Liver proteome of female BALB/c nude mice bearing SEKI melanoma xenografts versus tumour-free controls [1-222 of 668]

Female immunodeficient BALB/c nude mice carried a SEKI human melanoma xenograft, which causes severe cancer cachexia. Their livers were compared with those of tumour-free females. Only host mouse liver proteins are measured.

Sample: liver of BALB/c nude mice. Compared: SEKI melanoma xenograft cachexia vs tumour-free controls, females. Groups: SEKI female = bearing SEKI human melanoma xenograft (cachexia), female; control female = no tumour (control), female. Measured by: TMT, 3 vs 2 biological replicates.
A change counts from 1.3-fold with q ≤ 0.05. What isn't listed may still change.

Of 2532 proteins compared, 284 were higher and 384 lower in “SEKI female” than in “control female”.

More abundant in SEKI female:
Symbol	Factor
Orm2	7.5-fold
Apcs	5.2-fold
Mt2	4.9-fold
Saa2	4.5-fold
Mt1	4.2-fold
Saa1	3.7-fold
Fgg	3.4-fold
Rbm3	3.3-fold
Sult1e1	3.3-fold
Hp	3-fold
Fga	3-fold
Fgb	2.9-fold
Serpina3g	2.7-fold
Msmo1	2.5-fold
Hpx	2.4-fold
Lcn2	2.4-fold
Serpina3n	2.4-fold
Pzp	2.4-fold
Arfgap1	2.3-fold
S100a9	2.3-fold
Idi1	2.3-fold
Cp	2.2-fold
Isyna1	2.2-fold
Cyp17a1	2.2-fold
Prg4	2.2-fold
Slc39a14	2.2-fold
Orm1	2.2-fold
Cfh	2.2-fold
Kng1	2.1-fold
Itih3	2.1-fold
Tagln2	2.1-fold
Fabp5	2.1-fold
Fdps	2.1-fold
Tgm2	2-fold
Itih4	2-fold
Fabp4	2-fold
Mvk	2-fold
Hrg	2-fold
Rbp1	1.9-fold
Ambp	1.9-fold
Nsdhl	1.9-fold
Eif1a	1.9-fold
Thbs1	1.9-fold
S100a11	1.9-fold
S100a8	1.9-fold
Tat	1.9-fold
Ctsc	1.9-fold
Ngp	1.8-fold
Egfr	1.8-fold
Cyp51a1	1.8-fold
Eppk1	1.8-fold
Phlda1	1.8-fold
Aspscr1	1.8-fold
Efl1	1.8-fold
Mmab	1.8-fold
Serpina3k	1.8-fold
Ptpa	1.8-fold
Vtn	1.8-fold
Clca3a1	1.8-fold
Flot2	1.8-fold
Ckb	1.7-fold
Gatm	1.7-fold
Dhcr7	1.7-fold
Ctsz	1.7-fold
Naga	1.7-fold
Apoa1	1.7-fold
Ccar2	1.7-fold
Rapgef4	1.7-fold
Ppib	1.7-fold
Atp6v1h	1.7-fold
Des	1.7-fold
P4hb	1.6-fold
Hba	1.6-fold
Ifitm2	1.6-fold
Calr	1.6-fold
Tbc1d9b	1.6-fold
Pds5a	1.6-fold
Orm3	1.6-fold
Cirbp	1.6-fold
Cd302	1.6-fold
Hbb-b1	1.6-fold
Tmem176b	1.6-fold
Pdia4	1.6-fold
Clu	1.6-fold
Fn1	1.6-fold
Mbl2	1.6-fold
Slc3a1	1.6-fold
Ctsl	1.6-fold
Serpine2	1.6-fold
Man2a1	1.6-fold
Fgl1	1.6-fold
Steap4	1.5-fold
Col18a1	1.5-fold
Tmem97	1.5-fold
Calu	1.5-fold
H1-5	1.5-fold
Tpd52	1.5-fold
Arg1	1.5-fold
Spcs1	1.5-fold
Pdia6	1.5-fold
Mpeg1	1.5-fold
Hbb-b2	1.5-fold
Grn	1.5-fold
Lrrfip1	1.5-fold
Tgoln1	1.5-fold
Ttc7a	1.5-fold
Hmgcs1	1.5-fold
Anpep	1.5-fold
Sqor	1.5-fold
Lgmn	1.5-fold
Cpb2	1.5-fold

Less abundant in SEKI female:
Gene	Factor
Cyp4a10	5.1-fold
Ca3	4.8-fold
Inmt	4.5-fold
Gsta2	3.7-fold
Ugt3a1	3.4-fold
Cyp2a5	3.4-fold
Cyp4a14	3.1-fold
Tap2	3.1-fold
Ces1f	3-fold
Aldh3a2	3-fold
Acaa1b	3-fold
Acot1	2.8-fold
Mup2	2.8-fold
Cyp2c23	2.7-fold
Mup1	2.7-fold
Fabp1	2.7-fold
Ces1e	2.6-fold
Cyp2c55	2.6-fold
Ehhadh	2.6-fold
Ces1d	2.5-fold
Slc22a1	2.5-fold
Pon1	2.3-fold
Rbp4	2.3-fold
Fabp2	2.3-fold
Fmo1	2.3-fold
Oat	2.3-fold
Acot2	2.2-fold
Hadh	2.2-fold
Mrpl55	2.2-fold
Btd	2.2-fold
Cat	2.2-fold
Cyp2e1	2.2-fold
Pah	2.1-fold
Me1	2.1-fold
Aldh1a1	2.1-fold
Ephx1	2.1-fold
Fkbp4	2.1-fold
Cyp2c37	2.1-fold
Sord	2.1-fold
Crot	2.1-fold
Etnppl	2.1-fold
Ces3a	2.1-fold
Retsat	2-fold
Cyp2b9	2-fold
Cyp2c40	2-fold
Cyp2c54	2-fold
Cd1d1	2-fold
Ugt2a3	2-fold
Ttr	2-fold
Ephx2	2-fold
Nat8f1	1.9-fold
Gclc	1.9-fold
Akr1c6	1.9-fold
Thrsp	1.9-fold
Coq8a	1.9-fold
Acsl1	1.9-fold
Cyp2a4	1.9-fold
Bdh1	1.9-fold
Cyp1a2	1.8-fold
Keg1	1.8-fold
Abca8a	1.8-fold
Acot12	1.8-fold
Abcd3	1.8-fold
Nudt7	1.8-fold
Gsta4	1.8-fold
Slco1a1	1.8-fold
Sult2a8	1.8-fold
Cyp2c50	1.8-fold
Gsta3	1.8-fold
Gstm1	1.8-fold
Ces1c	1.8-fold
Aldh4a1	1.8-fold
G6pc1	1.8-fold
Hibadh	1.8-fold
Acot3	1.8-fold
Gys2	1.8-fold
Hsd17b11	1.8-fold
Cfi	1.7-fold
Ugt2b17	1.7-fold
Cmbl	1.7-fold
Ddah1	1.7-fold
Gm4952	1.7-fold
Acad11	1.7-fold
Fam210a	1.7-fold
Nqo2	1.7-fold
Mgll	1.7-fold
Dpys	1.7-fold
Ttc36	1.7-fold
Nub1	1.7-fold
Acot4	1.7-fold
Mup3	1.7-fold
Cyp2c29	1.6-fold
Hsd3b3	1.6-fold
Uox	1.6-fold
Alad	1.6-fold
Ugt1a9	1.6-fold
Cyp8b1	1.6-fold
Lactb2	1.6-fold
Dap3	1.6-fold
Agmat	1.6-fold
Rab5a	1.6-fold
Elovl2	1.6-fold
Idh2	1.6-fold
Decr1	1.6-fold
Decr2	1.6-fold
Rgn	1.6-fold
Huwe1	1.6-fold
Acad10	1.6-fold
Cyp2d11	1.6-fold
Acot13	1.6-fold
Hagh	1.6-fold

The hepatic acute-phase response stands out: fibrinogen chains, serum amyloid A, haptoglobin, hemopexin and alpha-1-acid glycoproteins are higher. Fatty acid oxidation enzymes are lower, including the microsomal omega-hydroxylases Cyp4a10 and Cyp4a14, the peroxisomal Ehhadh and Acaa1b, and the thioesterase Acot1. Several carboxylesterases are also lower.